Mus musculus Diamine oxidase [copper-containing] (Aoc1)

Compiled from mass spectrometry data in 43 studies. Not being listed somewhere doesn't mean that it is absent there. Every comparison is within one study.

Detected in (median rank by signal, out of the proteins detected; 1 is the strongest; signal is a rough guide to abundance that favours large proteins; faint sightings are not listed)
- jejunum — #240 of 4500 (4 studies, 130 to 1200)
- small intestine — #380 of 6000 (2 studies, 370 to 390)
- intestinal villus — #180 of 1000 (1 study)
- gonadal adipose tissue — #510 of 6400 (1 study)
- ileum — #330 of 1600 (3 studies, 230 to 470)
- small intestine epithelium — #590 of 4200 (2 studies, 190 to 1000)
- ileum (Mus musculus with Schistosoma mansoni) — #400 of 1100 (1 study)
- distal colon — #1000 of 6000 (1 study)
- subcutaneous white adipose tissue — #1100 of 5900 (2 studies, 700 to 1500)
- large intestine — #1300 of 7300 (1 study)
- feces (microbial community with Mus musculus) — #440 of 750 (1 study)
- intestine — #1300 of 6000 (4 studies, 240 to 2200)
- bone marrow — #1400 of 6200 (1 study)
- proximal colon — #1400 of 5900 (1 study)
- stomach — #1600 of 7100 (1 study)
- intestinal organoids — #1400 of 4400 (2 studies, 810 to 2100)
- cecum — #1500 of 4200 (1 study)
- prostate — #1300 of 3100 (2 studies, 780 to 1900)
- colon epithelial cells — #2100 of 6800 (3 studies, 1900 to 2100)
- colon epithelium (Mus musculus with Citrobacter rodentium) — #2200 of 6300 (1 study)
- colon (Mus musculus with Citrobacter rodentium) — #2300 of 4700 (1 study)
- colon — #2300 of 4400 (6 studies, 1600 to 3200)
- intestinal epithelial cells — #3200 of 7300 (1 study)
- lung — #3700 of 7700 (2 studies, 1400 to 5900)
- heart — #3100 of 4600 (1 study)
- embryo — #3500 of 5700 (1 study)

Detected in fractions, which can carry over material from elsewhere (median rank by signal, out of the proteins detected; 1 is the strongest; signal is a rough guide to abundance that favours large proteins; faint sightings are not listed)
- placenta, extracellular vesicles — #93 of 1200 (1 study)
- intestinal organoids, mitochondria — #700 of 2700 (1 study)

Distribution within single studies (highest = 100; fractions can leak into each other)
- intestinal villus 100, intestinal smooth muscle 14, intestinal crypt (Paneth cell-enriched) 5
- gonadal adipose tissue 100, subcutaneous white adipose tissue 78, small intestine 74, brain 71, down to heart 16

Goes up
- germ-free vs conventional microbiota, in cecum of adult female C57BL/6J mice: 3.1x (n=7)
- differentiated enterocyte-like state (Wnt inhibition with IWP-2) vs crypt-like state (Wnt stimulation with CHIR99021), in mini-gut organoids grown from mouse Lgr5+ intestinal stem cells in Matrigel: 270x (n=3)
- differentiated enterocyte-like state (Wnt inhibition with IWP-2) vs crypt-like state (Wnt stimulation with CHIR99021), in culture medium of mini-gut organoids grown from mouse Lgr5+ intestinal stem cells: quantified only in differentiated (n=2)
- differentiated (Wnt inhibition, IWP-2) vs crypt-like (Wnt stimulation, CHIR99021), in mini-gut organoids grown in Matrigel from mouse Lgr5+ intestinal stem cells: 270x (n=3)
- unilateral ureteral obstruction vs sham operation, in kidney of adult mice: quantified only in UUO (n=5)
- liver-specific Uox knockout vs control, in kidney of mice with hepatocyte-specific Uox deletion and control mice: 7.7x (n=6)

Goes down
- DSS colitis day 10 vs healthy, in decellularized extracellular matrix of colon from mice: 7.9x (n=5)
- DSS colitis day 80 vs healthy, in decellularized extracellular matrix of colon from mice: 3.9x (n=5)
- wild-type C. rodentium-attached cells (6 dpi) vs uninfected, in EpCAM+ colonic epithelial cells sorted from distal colon of C57BL/6 mice: 2.6x (n=3)
- CRM12 C. rodentium-attached cells (6 dpi) vs uninfected, in EpCAM+ colonic epithelial cells sorted from distal colon of C57BL/6 mice: 2.1x (n=3)
- C. rodentium-attached vs non-attached cells, wild-type infection at 6 dpi, in EpCAM+ colonic epithelial cells sorted from distal colon of C57BL/6 mice: 1.5x (n=3)
- treated vs untreated, in distal colon of mice: 1.7x (n=8)
- wild-type Citrobacter rodentium infection vs uninfected, in intestinal epithelial cells isolated from the colon of mice: 2.4x (n=2)
- treated vs untreated, in proximal colon of mice: 1.6x (n=8)

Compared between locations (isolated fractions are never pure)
- distal vs proximal colon epithelium, in Mus musculus: 2.6x higher (n=4)
- crypt region (Paneth cell-enriched) vs villi, in laser-capture microdissected regions of mouse small intestine: 18x lower (n=3)
- Lgr5-high cells vs Lgr5-low cells, in Mus musculus: 2.2x lower (n=12)